Title: murF (UDP-N-acetylmuramoyl-tripeptide--D-alanyl-D-alanine ligase), Escherichia coli [P11880]

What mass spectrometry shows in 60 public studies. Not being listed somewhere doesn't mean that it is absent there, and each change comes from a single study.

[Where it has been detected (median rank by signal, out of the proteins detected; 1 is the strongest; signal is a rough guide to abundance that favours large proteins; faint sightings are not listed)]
• cultured cells (Escherichia coli with Escherichia virus T7) [#820 of 2700 (1 study)]
• cultured cells [#860 of 1900 (53 studies, middle half 690 to 1100)]
• cultured cells (Escherichia coli with Piromyces finnis) [#800 of 1600 (1 study)]
• cultured cells (Escherichia coli with Escherichia phage hildybeyeler) [#1100 of 2400 (1 study)]
• biofilm [#1200 of 2100 (2 studies, 1200 to 1300)]

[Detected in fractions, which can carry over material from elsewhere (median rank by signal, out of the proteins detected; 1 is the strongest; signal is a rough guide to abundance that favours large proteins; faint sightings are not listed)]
• cultured cells, soluble fraction [#600 of 2100 (1 study)]

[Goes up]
• 90 min outgrowth vs stationary phase (0 min), in Escherichia coli K-12 cells growing in LB: 2.5× (n=2)
• nitroxoline-resistant mutant M1 vs wild type, in Escherichia coli ATCC 25922 grown to early stationary phase in Mueller-Hinton broth: 1.7× (n=4)
• 5x rnpA49 amplification vs rnpA49 parent, both at 40 C, in Escherichia coli K-12 MG1655 cultures: 1.4× (n=2)

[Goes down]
• 0.5 mM IPTG vs no IPTG, phaB plasmid, in engineered E. coli strain MX203 cultures: 1.6× (n=3)

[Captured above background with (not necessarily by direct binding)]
• PL5 probe enrichment vs DMSO, in probe-labelled proteins enriched from live Escherichia coli K12 ΔpdxJ cells: 5.3× (n=3)
• PL8 probe enrichment vs DMSO, in probe-labelled proteins enriched from live Escherichia coli K12 ΔpdxJ cells: 2.5× (n=3)
• PL10 probe enrichment vs DMSO, in probe-labelled proteins enriched from live Escherichia coli K12 ΔpdxJ cells: 7.7× (n=3)